**Proteome of cerebral cortex from 12-month-old wild-type and C9orf72 dipeptide-repeat knock-in mice (rows 1–553 of 6639)**

Cerebral cortex from 12-month-old mice was analysed by isobaric-tag quantitative proteomics, pooling wild-type animals with knock-in mice carrying 400-repeat poly-glycine-arginine or poly-proline-arginine sequences at the C9orf72 locus. These dipeptide repeats are translated from the GGGGCC expansion in C9orf72, the most common genetic cause of ALS and frontotemporal dementia.

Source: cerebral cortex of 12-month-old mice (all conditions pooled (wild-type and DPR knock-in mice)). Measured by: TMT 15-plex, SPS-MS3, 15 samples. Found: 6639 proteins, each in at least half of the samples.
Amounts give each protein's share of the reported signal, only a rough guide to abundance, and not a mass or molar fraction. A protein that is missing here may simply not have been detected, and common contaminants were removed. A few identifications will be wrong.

Tubb4b [P68372]: 13000 ppm; Tuba1a [P68369]: 12000 ppm; Gapdh [P16858]: 8700 ppm; Actb [P60710]: 8100 ppm; Sptan1 [P16546]: 8100 ppm; Cltc [Q68FD5]: 7600 ppm; Tubb2a [Q7TMM9]: 7500 ppm; Mbp [P04370]: 7200 ppm.
Sptbn1 [Q62261]: 6500 ppm; Ckb [Q04447]: 6400 ppm; Dpysl2 [O08553]: 6000 ppm; Eno1 [P17182]: 5900 ppm; Atp5f1a [Q03265]: 5600 ppm; Atp5f1b [P56480]: 5500 ppm; Dnm1 [P39053]: 5400 ppm; Pkm [P52480]: 5400 ppm.
Slc25a4 [P48962]: 5300 ppm; Stxbp1 [O08599]: 5300 ppm; Atp1a2 [Q6PIE5]: 5200 ppm; Nsf [P46460]: 4900 ppm; Atp1a1 [Q8VDN2]: 4700 ppm; Dync1h1 [Q9JHU4]: 4600 ppm; Ywhaz [P63101]: 4300 ppm; Atp1a3 [Q6PIC6]: 4300 ppm.
Vdac1 [Q60932]: 4100 ppm; Crmp1 [P97427]: 4000 ppm; Aldoa [P05064]: 4000 ppm; Camk2a [P11798]: 4000 ppm; Mdh2 [P08249]: 3900 ppm; Hspa8 [P63017]: 3900 ppm; Pgk1 [P09411]: 3800 ppm; Glul [P15105]: 3700 ppm.
Hk1 [P17710]: 3600 ppm; Atp1b1 [P14094]: 3500 ppm; Tpi1 [P17751]: 3500 ppm; Plp1 [P60202]: 3500 ppm; Syn1 [O88935]: 3300 ppm; Gnb1 [P62874]: 3200 ppm; Atp2b1 [G5E829]: 3100 ppm; Aco2 [Q99KI0]: 3000 ppm.
Ap2a1 [P17426]: 3000 ppm; Pgam1 [Q9DBJ1]: 2900 ppm; Map1a [Q9QYR6]: 2900 ppm; Got2 [P05202]: 2900 ppm; Map2 [P20357]: 2900 ppm; Eno2 [P17183]: 2900 ppm; Ina [P46660]: 2800 ppm; Tubb4a [Q9D6F9]: 2800 ppm.
Map1b [P14873]: 2700 ppm; Ywhae [P62259]: 2700 ppm; Plec [Q9QXS1]: 2600 ppm; Pfkm [P47857]: 2600 ppm; Tnr [Q8BYI9]: 2500 ppm; Ppia [P17742]: 2500 ppm; Atp6v1b2 [P62814]: 2500 ppm; Glud1 [P26443]: 2500 ppm.
Cfl1 [P18760]: 2400 ppm; Actn1 [Q7TPR4]: 2400 ppm; Uba1 [Q02053]: 2300 ppm; Gnao1 [P18872]: 2300 ppm; Mdh1 [P14152]: 2300 ppm; Tppp [Q7TQD2]: 2300 ppm; Ap2m1 [P84091]: 2300 ppm; Ank2 [Q8C8R3]: 2300 ppm.
Cnp [P16330]: 2200 ppm; Pfkp [Q9WUA3]: 2200 ppm; Vdac2 [Q60930]: 2200 ppm; Atp6v1a [P50516]: 2200 ppm; Ppp3ca [P63328]: 2200 ppm; Vsnl1 [P62761]: 2200 ppm; Alb [P07724]: 2100 ppm; Ap2b1 [Q9DBG3]: 2100 ppm.
Hsp90ab1 [P11499]: 2100 ppm; Slc25a3 [Q8VEM8]: 2100 ppm; Rab3a [P63011]: 2100 ppm; Got1 [P05201]: 2100 ppm; Syt1 [P46096]: 2100 ppm; Hbb-b1/Hbb-b2 [P02088]: 2000 ppm; Hspa4 [Q61316]: 2000 ppm; Pygb [Q8CI94]: 2000 ppm.
Nefl [P08551]: 2000 ppm; Sh3gl2 [Q62420]: 2000 ppm; Myh10 [Q61879]: 1900 ppm; Prdx5 [P99029]: 1900 ppm; Hspd1 [P63038]: 1900 ppm; Ckmt1 [P30275]: 1900 ppm; Ncam1 [P13595]: 1900 ppm; Syn2 [Q64332]: 1900 ppm.
Dld [O08749]: 1800 ppm; Dlat [Q8BMF4]: 1800 ppm; Pdha1 [P35486]: 1800 ppm; H2bu2/H2bc26 [Q9D2U9]: 1800 ppm; Atp2b2 [Q9R0K7]: 1800 ppm; Cntn1 [P12960]: 1800 ppm; Vcp [Q01853]: 1800 ppm; Aldoc [P05063]: 1800 ppm.
Prdx2 [Q61171]: 1800 ppm; Cox4i1 [P19783]: 1800 ppm; Pacsin1 [Q61644]: 1800 ppm; Slc12a5 [Q91V14]: 1700 ppm; Camk2b [P28652]: 1700 ppm; Atp2a2 [O55143]: 1700 ppm; Stip1 [Q60864]: 1600 ppm; Gpi [P06745]: 1600 ppm.
Myo5a [Q99104]: 1600 ppm; Septin7 [O55131]: 1600 ppm; Ogdh [Q60597]: 1600 ppm; Ppp2r1a [Q76MZ3]: 1600 ppm; Ndufs1 [Q91VD9]: 1600 ppm; Cadps [Q80TJ1]: 1500 ppm; Tubb3 [Q9ERD7]: 1500 ppm; Bsn [O88737]: 1500 ppm.
Slc1a2 [P43006]: 1500 ppm; Atp5f1c [Q91VR2]: 1500 ppm; Gdi2 [Q61598]: 1500 ppm; Arf1/Arf3 [P84078]: 1500 ppm; Ncdn [Q9Z0E0]: 1500 ppm; Rtn1 [Q8K0T0]: 1500 ppm; Gria2 [P23819]: 1500 ppm; Tkt [P40142]: 1400 ppm.
Uqcrc2 [Q9DB77]: 1400 ppm; Atp6v1e1 [P50518]: 1400 ppm; Stx1a [O35526]: 1400 ppm; Hspa12a [Q8K0U4]: 1400 ppm; Gpd2 [Q64521]: 1400 ppm; Slc25a12 [Q8BH59]: 1400 ppm; Eef1a2 [P62631]: 1400 ppm; Synj1 [Q8CHC4]: 1400 ppm.
Epb41l3 [Q9WV92]: 1300 ppm; H4c1 [P62806]: 1300 ppm; Dmxl2 [Q8BPN8]: 1300 ppm; Sod1 [P08228]: 1300 ppm; Nefm [P08553]: 1300 ppm; Basp1 [Q91XV3]: 1300 ppm; Rab2a [P53994]: 1300 ppm; Dnm1l [Q8K1M6]: 1300 ppm.
Pebp1 [P70296]: 1300 ppm; Hspa5 [P20029]: 1300 ppm; Napb [P28663]: 1200 ppm; Aldh5a1 [Q8BWF0]: 1200 ppm; Abat [P61922]: 1200 ppm; Cand1 [Q6ZQ38]: 1200 ppm; Nckap1 [P28660]: 1200 ppm; Atp6v1c1 [Q9Z1G3]: 1200 ppm.
Atp6v0a1 [Q9Z1G4]: 1200 ppm; Slc25a5 [P51881]: 1200 ppm; Eef1a1 [P10126]: 1200 ppm; Gstm1 [P10649]: 1200 ppm; Fasn [P19096]: 1200 ppm; Eef2 [P58252]: 1200 ppm; Septin5 [Q9Z2Q6]: 1200 ppm; Atp6v1h [Q8BVE3]: 1100 ppm.
Hnrnpa2b1 [O88569]: 1100 ppm; Pclo [Q9QYX7]: 1100 ppm; Septin6 [Q9R1T4]: 1100 ppm; Macf1 [Q9QXZ0]: 1100 ppm; Ndufv1 [Q91YT0]: 1100 ppm; Vdac3 [Q60931]: 1100 ppm; Map6 [Q7TSJ2]: 1100 ppm; Idh3a [Q9D6R2]: 1100 ppm.
Cycs [P62897]: 1100 ppm; Rtn4 [Q99P72]: 1100 ppm; Pfn1 [P62962]: 1100 ppm; Syngap1 [F6SEU4]: 1100 ppm; Opa1 [P58281]: 1100 ppm; Cs [Q9CZU6]: 1100 ppm; Immt [Q8CAQ8]: 1100 ppm; Fh [P97807]: 1100 ppm.
Hsph1 [Q61699]: 1100 ppm; Actc1/Acta1 [P68033]: 1100 ppm; Tagln3 [Q9R1Q8]: 1100 ppm; Mtx2 [O88441]: 1000 ppm; Hpca [P84075]: 1000 ppm; Sucla2 [Q9Z2I9]: 1000 ppm; Prkcb [P68404]: 1000 ppm; Gdi1 [P50396]: 1000 ppm.
Psd3 [Q2PFD7]: 1000 ppm; Cct8 [P42932]: 1000 ppm; Ntm [Q99PJ0]: 1000 ppm; Hnrnpa3 [Q8BG05]: 1000 ppm; Ca2 [P00920]: 990 ppm; Hist2h2aa1/Hist1h2ap/Hist1h2ao/… [Q6GSS7]: 990 ppm; Sirt2 [Q8VDQ8]: 990 ppm; Ran/Rasl2-9 [P62827]: 990 ppm.
Atp5po [Q9DB20]: 980 ppm; Tubb5 [P99024]: 980 ppm; Gpm6b [P35803]: 980 ppm; Nme1 [P15532]: 970 ppm; Pc [Q05920]: 970 ppm; Rap1gds1 [E9Q912]: 970 ppm; Dlg2 [Q91XM9]: 950 ppm; Pdhb [Q9D051]: 950 ppm.
Anxa6 [P14824]: 940 ppm; Hsp90aa1 [P07901]: 940 ppm; Ndrg2 [Q9QYG0]: 920 ppm; Oxct1 [Q9D0K2]: 920 ppm; Hspa9 [P38647]: 920 ppm; Ndufa10 [Q99LC3]: 920 ppm; Cnrip1 [Q5M8N0]: 910 ppm; Actr2 [P61161]: 910 ppm.
Npepps [Q11011]: 900 ppm; Tuba1b [P05213]: 900 ppm; Mapt [P10637]: 890 ppm; Dlg4 [Q62108]: 890 ppm; Qdpr [Q8BVI4]: 870 ppm; Gda [Q9R111]: 860 ppm; Gnb2 [P62880]: 850 ppm; Tuba4a [P68368]: 850 ppm.
Snap25 [P60879]: 840 ppm; Ldhb [P16125]: 840 ppm; Ube2n [P61089]: 840 ppm; Atp2b4 [Q6Q477]: 820 ppm; Oxr1 [Q4KMM3]: 820 ppm; Ldha [P06151]: 810 ppm; Gstp1/Gstp2 [P19157]: 810 ppm; Plcb1 [Q9Z1B3]: 810 ppm.
Dctn2 [Q99KJ8]: 810 ppm; Ddah1 [Q9CWS0]: 810 ppm; Gprin1 [Q3UNH4]: 800 ppm; Anxa5 [P48036]: 800 ppm; Acly [Q91V92]: 790 ppm; Hadha [Q8BMS1]: 790 ppm; Gls [D3Z7P3]: 790 ppm; Otub1 [Q7TQI3]: 790 ppm.
Ncan [P55066]: 790 ppm; Ahcyl1 [Q80SW1]: 790 ppm; Add1 [Q9QYC0]: 780 ppm; Ndufs2 [Q91WD5]: 770 ppm; Lmna [P48678]: 770 ppm; Prkcg [P63318]: 770 ppm; Uqcrc1 [Q9CZ13]: 760 ppm; Acat1 [Q8QZT1]: 760 ppm.
Stx1b [P61264]: 760 ppm; Napg [Q9CWZ7]: 760 ppm; Nfasc [Q810U3]: 750 ppm; Cap1 [P40124]: 750 ppm; Fscn1 [Q61553]: 750 ppm; Sv2a [Q9JIS5]: 750 ppm; Hnrnpu [Q8VEK3]: 750 ppm; Myh9 [Q8VDD5]: 750 ppm.
Rab5c [P35278]: 740 ppm; Baiap2 [Q8BKX1]: 740 ppm; Tufm [Q8BFR5]: 740 ppm; Ryr2 [E9Q401]: 730 ppm; Tln2 [Q71LX4]: 730 ppm; Negr1 [Q80Z24]: 730 ppm; Hnrnph1 [O35737]: 730 ppm; Snap91 [Q61548]: 720 ppm.
Wdr1 [O88342]: 720 ppm; Rab7a [P51150]: 720 ppm; Cyfip2 [Q5SQX6]: 720 ppm; Snca [O55042]: 720 ppm; Camkv [Q3UHL1]: 720 ppm; Ywhaq [P68254]: 720 ppm; Lrp1 [Q91ZX7]: 710 ppm; Syp [Q62277]: 710 ppm.
Uchl1 [Q9R0P9]: 710 ppm; Gpd1l [Q3ULJ0]: 700 ppm; Etfa [Q99LC5]: 700 ppm; Slc8a2 [Q8K596]: 690 ppm; Sdha [Q8K2B3]: 690 ppm; Pgm2l1 [Q8CAA7]: 690 ppm; Ppp2cb [P62715]: 690 ppm; Sfxn3 [Q91V61]: 690 ppm.
Prdx6 [O08709]: 690 ppm; Amph [Q7TQF7]: 680 ppm; Ywhag [P61982]: 680 ppm; Cox5a [P12787]: 680 ppm; Aldh2 [P47738]: 680 ppm; Ppp3r1 [Q63810]: 680 ppm; Dctn1 [O08788]: 680 ppm; Cct2 [P80314]: 680 ppm.
Vamp2 [P63044]: 670 ppm; Nefh [P19246]: 670 ppm; Hspe1 [Q64433]: 670 ppm; Rps8 [P62242]: 670 ppm; Rac1 [P63001]: 670 ppm; Usp5 [P56399]: 670 ppm; Tf [Q921I1]: 670 ppm; Cct3 [P80318]: 670 ppm.
Taldo1 [Q93092]: 670 ppm; Cox6b1 [P56391]: 670 ppm; Sh3glb2 [Q8R3V5]: 660 ppm; Gstm5 [P48774]: 660 ppm; Rock2 [P70336]: 660 ppm; Synpo [Q8CC35]: 660 ppm; Acot7 [Q91V12]: 660 ppm; Atp5mj [P56379]: 660 ppm.
Rph3a [P47708]: 660 ppm; Sv2b [Q8BG39]: 660 ppm; Hpcal4 [Q8BGZ1]: 650 ppm; Arpc1a [Q9R0Q6]: 650 ppm; Atp6v0d1 [P51863]: 640 ppm; Ppfia3 [P60469]: 640 ppm; Rplp0 [P14869]: 640 ppm; Ank3 [G5E8K5]: 640 ppm.
Bdh1 [Q80XN0]: 640 ppm; Nptn [P97300]: 640 ppm; Phb2 [O35129]: 640 ppm; Dnm3 [Q8BZ98]: 630 ppm; Slc3a2 [P10852]: 630 ppm; Atp5pb [Q9CQQ7]: 630 ppm; Slc25a11 [Q9CR62]: 630 ppm; Suclg1 [Q9WUM5]: 630 ppm.
Aldh7a1 [Q9DBF1]: 630 ppm; Matr3 [Q8K310]: 630 ppm; Calr [P14211]: 630 ppm; Dpysl3 [Q62188]: 620 ppm; Ndufs3 [Q9DCT2]: 620 ppm; Clta [O08585]: 620 ppm; Pde2a [Q922S4]: 620 ppm; Naxe [Q8K4Z3]: 620 ppm.
Slc1a3 [P56564]: 620 ppm; Kcnab2 [P62482]: 610 ppm; Tmsb4x [P20065]: 600 ppm; Tpm3 [P21107]: 600 ppm; Pdia3 [P27773]: 600 ppm; Rack1 [P68040]: 600 ppm; Rpsa [P14206]: 600 ppm; Ap2a2 [P17427]: 590 ppm.
Hspa4l [P48722]: 590 ppm; Idh3g [P70404]: 590 ppm; Bin1 [O08539]: 590 ppm; Rpl24 [Q8BP67]: 580 ppm; Aldh1l1 [Q8R0Y6]: 580 ppm; Map2k1 [P31938]: 580 ppm; Tomm70 [Q9CZW5]: 580 ppm; Srcin1 [Q9QWI6]: 580 ppm.
Actn4 [P57780]: 580 ppm; Aak1 [Q3UHJ0]: 580 ppm; Cct7 [P80313]: 580 ppm; Wdr7 [Q920I9]: 570 ppm; Psat1 [Q99K85]: 570 ppm; Sptb [P15508]: 570 ppm; Hnrnpc [Q9Z204]: 570 ppm; Itpr1 [P11881]: 570 ppm.
Ap3d1 [O54774]: 570 ppm; Septin8 [Q8CHH9]: 560 ppm; Rps9 [Q6ZWN5]: 560 ppm; Gnaz [O70443]: 560 ppm; Fth1 [P09528]: 560 ppm; Rtn3 [Q9ES97]: 560 ppm; Pvalb [P32848]: 560 ppm; Cox5b [P19536]: 560 ppm.
Sars1 [P26638]: 560 ppm; Kif5c [P28738]: 560 ppm; Hnrnpl [Q8R081]: 560 ppm; Ap3b2 [Q9JME5]: 560 ppm; Rps3 [P62908]: 560 ppm; Canx [P35564]: 550 ppm; Nrcam [Q810U4]: 550 ppm; Cmpk1 [Q9DBP5]: 550 ppm.
Usp9x [P70398]: 550 ppm; Dpp6 [Q9Z218]: 550 ppm; Cct4 [P80315]: 550 ppm; Pygm [Q9WUB3]: 550 ppm; Sirpa [P97797]: 550 ppm; Cntnap1 [O54991]: 550 ppm; Prkar2b [P31324]: 550 ppm; Pfkl [P12382]: 550 ppm.
Arpc2 [Q9CVB6]: 550 ppm; Acsl6 [Q91WC3]: 550 ppm; Ckap5 [A2AGT5]: 540 ppm; Sod2 [P09671]: 540 ppm; Cplx2 [P84086]: 540 ppm; Homer1 [Q9Z2Y3]: 540 ppm; Ncl [P09405]: 530 ppm; Lap3 [Q9CPY7]: 530 ppm.
Ctnnb1 [Q02248]: 530 ppm; Ctnna2 [Q61301]: 530 ppm; Uqcr10 [Q8R1I1]: 520 ppm; Auh [Q9JLZ3]: 520 ppm; Ass1 [P16460]: 520 ppm; Gfap [P03995]: 520 ppm; Pi4ka [E9Q3L2]: 510 ppm; Scrn1 [Q9CZC8]: 510 ppm.
Syne1 [Q6ZWR6]: 510 ppm; Capza2 [P47754]: 510 ppm; Asrgl1 [Q8C0M9]: 510 ppm; Pgm1 [Q9D0F9]: 510 ppm; Actr1b [Q8R5C5]: 510 ppm; Epb41l1 [Q9Z2H5]: 510 ppm; Rab1a [P62821]: 510 ppm; Mtco2 [P00405]: 510 ppm.
Tcp1 [P11983]: 510 ppm; Rap1gap [A2ALS5]: 510 ppm; Park7 [Q99LX0]: 510 ppm; Septin9 [Q80UG5]: 500 ppm; Erc2 [Q6PH08]: 500 ppm; Tpt1 [P63028]: 500 ppm; Lrpprc [Q6PB66]: 500 ppm; Vcl [Q64727]: 500 ppm.
Cyc1 [Q9D0M3]: 500 ppm; Cttn [Q60598]: 490 ppm; Add2 [Q9QYB8]: 490 ppm; Psmc2 [P46471]: 490 ppm; Ppme1 [Q8BVQ5]: 490 ppm; Echs1 [Q8BH95]: 490 ppm; Blmh [Q8R016]: 490 ppm; Pura [P42669]: 490 ppm.
Lsamp [Q8BLK3]: 490 ppm; Ak1 [Q9R0Y5]: 490 ppm; Eif4a1 [P60843]: 490 ppm; Gphn [Q8BUV3]: 490 ppm; Slc4a4 [O88343]: 490 ppm; Adh5 [P28474]: 490 ppm; Ndufa13 [Q9ERS2]: 490 ppm; Camk2g [Q923T9]: 480 ppm.
Hnrnpd [Q60668]: 480 ppm; Atp8a1 [P70704]: 480 ppm; Psma6 [Q9QUM9]: 480 ppm; Mpp2 [Q9WV34]: 480 ppm; Glod4 [Q9CPV4]: 480 ppm; Ogt [Q8CGY8]: 480 ppm; Cadm2 [Q8BLQ9]: 480 ppm; Septin3 [Q9Z1S5]: 470 ppm.
Rgs7 [O54829]: 470 ppm; Dlst [Q9D2G2]: 470 ppm; Gng12 [Q9DAS9]: 470 ppm; Myo18a [Q9JMH9]: 470 ppm; Ndufa9 [Q9DC69]: 470 ppm; Pabpc1 [P29341]: 470 ppm; Mif [P34884]: 470 ppm; Ctsd [P18242]: 470 ppm.
Epb41l2 [O70318]: 470 ppm; Ptges3 [Q9R0Q7]: 460 ppm; Dst [Q91ZU6]: 460 ppm; Gap43 [P06837]: 460 ppm; Gatd3 [Q9D172]: 460 ppm; Dhx9 [O70133]: 460 ppm; Gpr158 [Q8C419]: 460 ppm; Rpl10a [P53026]: 460 ppm.
Adam22 [Q9R1V6]: 460 ppm; Hsp90b1 [P08113]: 450 ppm; Napa [Q9DB05]: 450 ppm; Cct6a [P80317]: 450 ppm; Cap2 [Q9CYT6]: 450 ppm; Cct5 [P80316]: 450 ppm; Ywhah [P68510]: 450 ppm; Lta4h [P24527]: 450 ppm.
Eea1 [Q8BL66]: 450 ppm; Dnajc6 [Q80TZ3]: 450 ppm; Spr [Q64105]: 440 ppm; Nars1 [Q8BP47]: 440 ppm; Ugp2 [Q91ZJ5]: 440 ppm; Pcbp2 [Q61990]: 440 ppm; Prkce [P16054]: 440 ppm; Apoo [Q9DCZ4]: 440 ppm.
Rhoa [Q9QUI0]: 440 ppm; Aldh6a1 [Q9EQ20]: 430 ppm; Iars2 [Q8BIJ6]: 430 ppm; Hmgb1 [P63158]: 430 ppm; Anp32a [O35381]: 430 ppm; Cst3 [P21460]: 430 ppm; Prdx3 [P20108]: 430 ppm; Cbr1 [P48758]: 430 ppm.
Ctbp1 [O88712]: 430 ppm; Hnrnpa1 [P49312]: 430 ppm; Ddx1 [Q91VR5]: 430 ppm; Rufy3 [Q9D394]: 430 ppm; Ipo5 [Q8BKC5]: 430 ppm; Clip2 [Q9Z0H8]: 430 ppm; Nbea [Q9EPN1]: 420 ppm; Aars1 [Q8BGQ7]: 420 ppm.
Glrx [Q9QUH0]: 420 ppm; Psap [Q61207]: 420 ppm; Agap2 [Q3UHD9]: 420 ppm; Rab14 [Q91V41]: 420 ppm; Chchd3 [Q9CRB9]: 420 ppm; Ndufs8 [Q8K3J1]: 420 ppm; Slc25a22 [Q9D6M3]: 420 ppm; Ddb1 [Q3U1J4]: 420 ppm.
Dbn1 [Q9QXS6]: 420 ppm; Ndufb5 [Q9CQH3]: 410 ppm; Mog [Q61885]: 410 ppm; Lmnb1 [P14733]: 410 ppm; Ptprz1 [B9EKR1]: 410 ppm; Pafah1b1 [P63005]: 410 ppm; Pcbp1 [P60335]: 410 ppm; Pcmt1 [P23506]: 410 ppm.
Nherf1 [P70441]: 410 ppm; Prdx1 [P35700]: 410 ppm; Cds2 [Q99L43]: 410 ppm; Slc2a3 [P32037]: 410 ppm; Kctd16 [Q5DTY9]: 410 ppm; Vps35 [Q9EQH3]: 410 ppm; Esd [Q9R0P3]: 400 ppm; Kif1a [P33173]: 400 ppm.
Cldn11 [Q60771]: 400 ppm; Cacna2d1 [O08532]: 400 ppm; Dbnl [Q62418]: 400 ppm; Madd [Q80U28]: 400 ppm; Arpc4 [P59999]: 400 ppm; Slc4a10 [Q5DTL9]: 400 ppm; Clasp2 [Q8BRT1]: 400 ppm; Tpp2 [Q64514]: 400 ppm.
Mapk1 [P63085]: 400 ppm; Cyrib [Q921M7]: 400 ppm; Add3 [Q9QYB5]: 400 ppm; Arhgef2 [Q60875]: 400 ppm; Trim2 [Q9ESN6]: 390 ppm; Vim [P20152]: 390 ppm; H3-5/H3-3a [P02301]: 390 ppm; Bcan [Q61361]: 390 ppm.
Eef1b [O70251]: 390 ppm; Rps3a [P97351]: 390 ppm; Cfl2 [P45591]: 390 ppm; Pip4k2b [Q80XI4]: 390 ppm; Kif21a [Q9QXL2]: 390 ppm; Paics [Q9DCL9]: 390 ppm; Idh1 [O88844]: 390 ppm; Coro1c [Q9WUM4]: 390 ppm.
Kpnb1 [P70168]: 390 ppm; Ap1b1 [O35643]: 390 ppm; Ppp1cc [P63087]: 390 ppm; Prkacb [P68181]: 390 ppm; Calm3/Calm2/Calm1 [P0DP28]: 390 ppm; Vcan [Q62059]: 390 ppm; Tpm1 [P58771]: 380 ppm; Pgp [Q8CHP8]: 380 ppm.
Phyhipl [Q8BGT8]: 380 ppm; Letm1 [Q9Z2I0]: 380 ppm; Palm [Q9Z0P4]: 380 ppm; Psmd2 [Q8VDM4]: 380 ppm; Cops4 [O88544]: 380 ppm; Ndufa4 [Q62425]: 380 ppm; Syt2 [P46097]: 380 ppm; Shank3 [Q4ACU6]: 380 ppm.
Wasf1 [Q8R5H6]: 380 ppm; Camk2d [Q6PHZ2]: 380 ppm; Shank1 [D3YZU1]: 370 ppm; Efhd2 [Q9D8Y0]: 370 ppm; Coro1a [O89053]: 370 ppm; Sdhb [Q9CQA3]: 370 ppm; Flot1 [O08917]: 370 ppm; Ptk2b [Q9QVP9]: 370 ppm.
Sgip1 [Q8VD37]: 370 ppm; Hnrnpk [P61979]: 370 ppm; Atp5mg [Q9CPQ8]: 370 ppm; Atic [Q9CWJ9]: 370 ppm; Rbmx [Q9WV02]: 370 ppm; Nrxn3 [Q6P9K9]: 370 ppm; Lgi1 [Q9JIA1]: 360 ppm; Impa1 [O55023]: 360 ppm.
Rab1b [Q9D1G1]: 360 ppm; Ddx5 [Q61656]: 360 ppm; Lonp1 [Q8CGK3]: 360 ppm; Acadl [P51174]: 360 ppm; Dclk1 [Q9JLM8]: 360 ppm; Etfdh [Q921G7]: 360 ppm; Ppp5c [Q60676]: 360 ppm; Txn [P10639]: 360 ppm.
Psmd3 [P14685]: 360 ppm.

Alongside tubulins, actin and glycolytic enzymes, the most abundant proteins include presynaptic and neuronal markers such as dynamin-1, Munc18-1 (Stxbp1), synapsin-1, CaMKII alpha and MAP2, fitting grey matter rich in neurons and synapses. Glutamine synthetase and the Na/K-ATPase alpha-2 subunit point to astrocytes, and myelin basic protein and PLP1 to myelinated fibres. Hemoglobin alpha reflects blood in the tissue.